== Homo sapiens ADGRG2, Adhesion G-protein coupled receptor G2 ==

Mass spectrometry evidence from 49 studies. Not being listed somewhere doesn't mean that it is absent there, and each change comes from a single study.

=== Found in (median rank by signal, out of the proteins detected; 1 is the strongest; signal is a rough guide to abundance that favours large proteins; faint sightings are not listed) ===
* semen  rank 160 of 720 (1 study)
* articular chondrocytes  rank 1100 of 7200 (1 study)
* sperm  rank 930 of 3800 (4 studies, 470 to 3900)
* Ewing sarcoma cells  rank 1500 of 7300 (1 study)
* urine  rank 1000 of 1700 (2 studies, 720 to 1400)
* stem cell-derived islets  rank 2200 of 4700 (1 study)
* NCI-H660 cells  rank 3900 of 9500 (1 study)
* SK-N-BE(2)-C cells  rank 2900 of 4700 (1 study)
* NT2-D1 cells  rank 3000 of 4800 (1 study)
* synovial membrane  rank 3600 of 7000 (1 study)
* A549-ACE2 cells (Homo sapiens with Severe acute respiratory syndrome coronavirus 2)  rank 3300 of 5700 (1 study)
* iPSC-derived cardiomyocytes  rank 4900 of 11000 (1 study)
* A549-ACE2 cells (Homo sapiens with Severe acute respiratory syndrome-related coronavirus)  rank 3600 of 5700 (1 study)
* A549 cells  rank 4200 of 7000 (2 studies, 3700 to 4700)
* A549-ACE2 cells  rank 4000 of 5700 (1 study)
* TT cells  rank 4700 of 8100 (1 study)
* Huh7 cells  rank 4900 of 7400 (1 study)
* induced pluripotent stem cells  rank 5400 of 8000 (3 studies, 2600 to 6700)

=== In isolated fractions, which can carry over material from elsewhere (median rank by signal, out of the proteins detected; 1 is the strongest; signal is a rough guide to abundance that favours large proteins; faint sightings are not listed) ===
* saliva, extracellular vesicles  rank 150 of 660 (1 study)
* PANC-1 cells, cell surface  rank 280 of 1400 (1 study)
* seminal plasma, extracellular vesicles  rank 200 of 720 (1 study)
* Ewing sarcoma xenograft tumors, plasma membrane (Homo sapiens with Mus musculus)  rank 450 of 1800 (1 study)
* MCF10A cells, extracellular vesicles  rank 520 of 2100 (1 study)

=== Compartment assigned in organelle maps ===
* plasma membrane  A549 cells

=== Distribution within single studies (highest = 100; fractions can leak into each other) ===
* HCC1569 cells 100, BT-549 cells 17, HCC1937 cells 13, HCC70 cells 11, down to MCF7 cells 8
* MDA-MB-157 cells 100, SUM149PT cells 71, HCC38 cells 47, HCC1143 cells 37, down to T47D cells 25
* HCC2157 cells 100, BT-549 cells 36, HCC1599 cells 31, MDA-MB-468 cells 29, down to MDA-MB-231 cells 24

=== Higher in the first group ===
* human A673 Ewing sarcoma cells with doxycycline-inducible EWSR1-FLI1 shRNA; doxycycline-induced EWSR1-FLI1 knockdown vs untreated: 1.7x (n=3)
* extracellular vesicles isolated from human amniotic fluid; term vs second trimester gestation: 2.6x (n=6)
* human CHLA-10 Ewing sarcoma cells with doxycycline-inducible EWSR1-FLI1 shRNA; doxycycline-induced EWSR1-FLI1 knockdown vs untreated: 3.8x (n=3)
* human CHLA-25 Ewing sarcoma cells with doxycycline-inducible EWSR1-ERG shRNA; doxycycline-induced EWSR1-ERG knockdown vs untreated: 1.5x (n=3)
* cultured human cancer cells carrying mutant p53 R273H; p62 knockdown vs control shRNA: 2x (n=2)
* cultured human cancer cells carrying mutant p53 R273H; p53 and p62 double knockdown vs control shRNA: 2.3x (n=2)
* embryoid bodies differentiated from human HS980 embryonic stem cells vs human HS980 embryonic stem cells; embryoid body differentiation vs undifferentiated stem cells: 1.4x (n=3)
* human EW-1 Ewing sarcoma cells with doxycycline-inducible EWSR1-FLI1 shRNA; doxycycline-induced EWSR1-FLI1 knockdown vs untreated: 2.5x (n=3)
* human EW-3 Ewing sarcoma cells with doxycycline-inducible EWSR1-ERG shRNA; doxycycline-induced EWSR1-ERG knockdown vs untreated: 1.5x (n=3)
* human EW-7 Ewing sarcoma cells with doxycycline-inducible EWSR1-FLI1 shRNA; doxycycline-induced EWSR1-FLI1 knockdown vs untreated: 1.5x (n=3)
* human HEK cells with inducible His-tagged SPG7; doxycycline-induced SPG7 E409Q vs uninduced (DMSO): 1.7x (n=5)
* human hiPSC-derived Ngn2-induced neurons vs human hiPSCs; Ngn2-induced neurons (18 days) vs hiPSCs: 21x (n=2)
* human iPSC-derived cells carrying doxycycline-inducible NGN2, cultured feeder-free; day 14 of neuronal induction vs undifferentiated iPSCs: 1.9x (n=3)
* human PANC-1 pancreatic cancer cells; RMC-7977 (168 h) vs DMSO: 2.6x (n=3)

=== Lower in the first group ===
* blood plasma of women with a live birth after infertility; third trimester vs first trimester, unassisted conception: 3.2x (n=4)
* high-abundance-protein-depleted serum from adult humans; COVID-19 patients vs healthy controls: 1.4x (n=7)
* human HCC827 lung adenocarcinoma cells; gefitinib-resistant HCC827/GR vs parental HCC827: quantified only in HCC827 parental (n=3)
* induced hepatocytes differentiated from human iPSCs in culture vs human induced pluripotent stem cells; induced hepatocytes vs iPSCs, both control: quantified only in iPSC control (n=5)
* human iPSC-derived cells carrying doxycycline-inducible NGN2, cultured feeder-free; day 7 of neuronal induction vs undifferentiated iPSCs: 2.4x (n=3)
* human LNCaP prostate cancer cells vs human RWPE-1 benign prostate epithelial cells; LNCaP prostate cancer cells vs benign RWPE-1 cells, both in MEM: quantified only in RWPE-1 MEM (n=3)
* early-stage non-small cell lung cancer tumours; large cell carcinoma vs adenocarcinoma: 1.6x (n=22)
* human PC3 prostate cancer cells vs human RWPE-1 benign prostate epithelial cells; PC3 prostate cancer cells vs benign RWPE-1 cells, both in MEM: quantified only in RWPE-1 MEM (n=3)

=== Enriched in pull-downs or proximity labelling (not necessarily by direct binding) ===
* cell surface of human 293T cells; biotinylated glycoproteins vs non-biotinylated background, TECPR2 mutant cells: quantified only in MUT surface (n=4)
* primary high-grade serous ovarian cancer cells derived from patient ascites and cultured ex vivo; 3D spheres enriched for cancer stem cells vs adherent 2D culture: 2.4x (n=10)

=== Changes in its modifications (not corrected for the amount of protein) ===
* S1010 phosphorylation (Q8IZP9): human pluripotent stem cells differentiating into cerebral organoids; 4 days vs 0 min of differentiation: 1.7x lower (n=4)
* S1010 phosphorylation (Q8IZP9): human pluripotent stem cells differentiating into cerebral organoids; 8 days vs 0 min of differentiation: 1.6x lower (n=4)
* S1010 phosphorylation (Q8IZP9): human SW-480 colorectal adenocarcinoma cells; LB-100 (4 µM, 12 h) vs untreated: 1.6x lower (n=4)
* S1010 phosphorylation (Q8IZP9): human WTC11 induced pluripotent stem cells in pluripotency medium; hypertonic shock for 5 min vs untreated control: 3.2x higher (n=4)